Title: Homo sapiens PMEPA1 (Protein TMEPAI)

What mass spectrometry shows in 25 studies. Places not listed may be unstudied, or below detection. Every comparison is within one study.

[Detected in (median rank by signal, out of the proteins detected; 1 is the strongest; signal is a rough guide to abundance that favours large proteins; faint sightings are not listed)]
• NT2-D1 cells; no. 2900 of 4800 (1 study)
• A549-ACE2 cells (Homo sapiens with Severe acute respiratory syndrome-related coronavirus); no. 3200 of 5700 (1 study)
• Calu-3 cells; no. 3700 of 7400 (2 studies, 3200 to 4300)
• OE33 cells; no. 3200 of 5500 (1 study)
• HaCaT cells; no. 4100 of 8400 (1 study)
• A549-ACE2 cells (Homo sapiens with Severe acute respiratory syndrome coronavirus 2); no. 3500 of 5700 (1 study)
• A549-ACE2 cells; no. 3600 of 5700 (1 study)
• MelJuSo cells; no. 4200 of 6700 (1 study)
• VCaP cells; no. 4400 of 7100 (1 study)

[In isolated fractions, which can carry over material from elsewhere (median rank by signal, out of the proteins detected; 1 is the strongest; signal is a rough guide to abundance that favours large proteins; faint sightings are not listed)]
• A549 cells, early endosomes (Homo sapiens with Influenza A virus); no. 1900 of 7400 (1 study)

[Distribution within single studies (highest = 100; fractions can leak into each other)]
• HCC1954 cells 100, SK-BR-3 cells 55, BT-549 cells 42, HCC1937 cells 39, down to LCC2 cells 23
• SUM149PT cells 100, MDA-MB-157 cells 51, BT-20 cells 44, HCC1419 cells 42, down to CAL-51 cells 19
• BT-549 cells 100, MDA-MB-453 cells 89, HCC1599 cells 64, HCC2157 cells 62, down to HCC1937 cells 47
• fractions of MDA-MB-231 cells: small extracellular vesicles 100, blebbisomes 41, large extracellular vesicles 26, motile vesicles 11

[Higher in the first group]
• CR-1-31-B (10 nM, 36 h) vs DMSO, in human A375 melanoma cells: quantified only in A375 CR-1-31-B (n=4)
• Torin plus ATR inhibitor vs Torin alone, in cultured human cells (FamC set): 3-fold (n=4)
• elesclomol with CuCl2 vs vehicle (DMSO), in human HT-1080 fibrosarcoma cells: 3.5-fold (n=3)
• RSL3 vs vehicle (DMSO), in human HT-1080 fibrosarcoma cells: 2.1-fold (n=3)
• pitavastatin (24 h) vs DMSO, in BRAF-inhibitor resistant cells, in human K029A melanoma cells: 1.3-fold (n=3)
• chronic BRAF-inhibitor resistant vs parental, both DMSO-treated, in human K029A melanoma cells: 6.2-fold (n=3)
• pitavastatin (24 h) vs DMSO, in LacZ-expressing cells, in chronically BRAF-inhibitor adapted human K029A melanoma cells: 2-fold (n=3)
• 10 nM R1881 vs ethanol vehicle, in human LNCaP cells grown in charcoal-stripped serum medium: 5.2-fold (n=3)
• PLXNB2 siRNA knockdown vs control siRNA, both as clusters, in human MDA-MB-231 breast cancer cells: 2.4-fold (n=3)
• palbociclib (7 days) vs DMSO, in serum-containing medium, in human MDA-MB-231 breast cancer cells: 1.8-fold (n=2)
• chloroquine vs untreated, in small extracellular vesicles from human triple-negative breast cancer cells: 1.4-fold (n=3)
• Nutlin-3a (24 h) vs DMSO, in parental cells, in human U2OS osteosarcoma cells: 2.1-fold (n=10)
• Nutlin-3a (24 h) vs DMSO, in RFX7 knock-out cells, in human U2OS osteosarcoma cells: 1.8-fold (n=10)

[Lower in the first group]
• SARS-CoV-2 infection (24 h) vs mock, in human Calu-3 cells: 2.6-fold (n=3)
• ancestral SARS-CoV-2 (3 days) vs UV-inactivated ancestral virus, in human Calu-3 lung adenocarcinoma cells: 1.4-fold (n=3)
• ancestral SARS-CoV-2 (3 days) vs not infected, in human Calu-3 lung adenocarcinoma cells: 1.5-fold (n=3)
• alpha variant SARS-CoV-2 (3 days) vs not infected, in human Calu-3 lung adenocarcinoma cells: 1.4-fold (n=3)
• pitavastatin plus GGPP vs pitavastatin alone, in BRAF-inhibitor resistant cells, in human K029A melanoma cells: 1.7-fold (n=3)
• STARD7 shRNA knockdown vs control shRNA, in human MCF7 breast cancer cells: 3.5-fold (n=3)
• radioresistant OE33R vs parental radiosensitive OE33P, in human OE33 oesophageal adenocarcinoma cells: 2.2-fold (n=4)
• 5 uM brequinar (24 h) vs DMSO, in human PaTu-8902 pancreatic cancer cells: 1.4-fold (n=3)

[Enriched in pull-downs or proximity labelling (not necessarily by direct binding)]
• HA-SARS-CoV-2 ORF3 pull-down vs control pull-down, in anti-HA pull-downs from human A549 cells expressing HA-tagged viral proteins: quantified only in SARS2 ORF3 (n=4)

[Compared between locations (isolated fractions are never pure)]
• late vs early endosomes, infected without amphotericin B, in Homo sapiens A549 cells: 1.5-fold lower (n=3)
• MoVes vs small EVs, in extracellular vesicles from human MDA-MB-231 breast cancer cells: 8.9-fold lower (n=3)